**Gallus gallus PSMA3 – Proteasome subunit alpha type**

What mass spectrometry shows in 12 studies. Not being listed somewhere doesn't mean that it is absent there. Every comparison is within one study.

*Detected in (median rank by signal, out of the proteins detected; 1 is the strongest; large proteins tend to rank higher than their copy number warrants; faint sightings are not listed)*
* chondrogenic micromass culture: #500 of 5900 (1 study)
* DT40 cells: #490 of 5100 (2 studies, 450 to 530)
* brain: #550 of 6300 (1 study)
* breast muscle: #290 of 840 (2 studies, 210 to 380)
* bursa of Fabricius (Gallus gallus with Reticuloendotheliosis virus): #980 of 5600 (1 study)
* liver: #900 of 3300 (2 studies, 710 to 1100)
* embryonic fibroblasts: #870 of 2300 (1 study)
* skeletal muscle: #600 of 1000 (1 study)
* midbrain: #1500 of 5800 (1 study)

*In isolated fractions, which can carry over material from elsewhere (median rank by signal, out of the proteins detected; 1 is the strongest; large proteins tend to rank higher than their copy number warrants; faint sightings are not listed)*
* pectoralis major muscle, sarcoplasmic reticulum: #500 of 1700 (1 study)
* DT40 cells, chromatin: #1500 of 5700 (1 study)

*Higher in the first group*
* day 15 vs day 1 of chondrogenic culture [chondrogenic micromass cultures from chicken embryonic limb bud chondroprogenitor cells]: 1.6-fold (n=3)
* day 6 vs day 1 of chondrogenic culture [chondrogenic micromass cultures from chicken embryonic limb bud chondroprogenitor cells]: 1.6-fold (n=3)